## TMEM176A Transmembrane protein 176A, Homo sapiens

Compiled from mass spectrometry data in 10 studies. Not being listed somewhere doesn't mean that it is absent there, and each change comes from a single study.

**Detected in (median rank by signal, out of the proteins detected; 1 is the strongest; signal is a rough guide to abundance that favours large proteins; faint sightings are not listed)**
hepatocytes — no. 2900 of 5100 (1 study)
thoracic aorta — no. 3600 of 6800 (1 study)
liver — no. 3400 of 5200 (4 studies, 2400 to 3600)
colorectal tumor — no. 5100 of 10000 (1 study)
MRC-5 cells — no. 4000 of 5900 (1 study)
iPSC-derived macrophages — no. 6300 of 9100 (1 study)

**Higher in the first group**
10 mM FAC vs untreated [human Huh7 hepatoma cells]: 1.7-fold (n=4)
10 mM FAC with copper vs untreated [human Huh7 hepatoma cells]: 1.7-fold (n=4)

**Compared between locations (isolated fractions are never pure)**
hepatic stellate cells vs hepatocytes [Homo sapiens]: 8.9-fold lower (n=3)
liver sinusoidal endothelial cells vs hepatocytes [Homo sapiens]: quantified only in Hepatocytes (n=3)